**Caenorhabditis elegans bir-1 Chromosomal passenger complex protein bir-1**

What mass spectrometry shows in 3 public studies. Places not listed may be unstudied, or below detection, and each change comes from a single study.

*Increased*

- day 5 vs day 1 of adulthood, wild type, in whole adult C. elegans worms: 2.8-fold (n=4)
- day 15 vs day 1 of adulthood, wild type, in whole adult C. elegans worms: 2.2-fold (n=4)
- adult day 12 vs adult day 2, both control RNAi, in whole adult Caenorhabditis elegans worms fed E. coli HT115: 2.6-fold (n=5)
- cisplatin (300 ug/ml, 6 h) vs untreated, in sek-1 mutants, in 1-day-old adult Caenorhabditis elegans sek-1 mutant worms: 1.5-fold (n=4)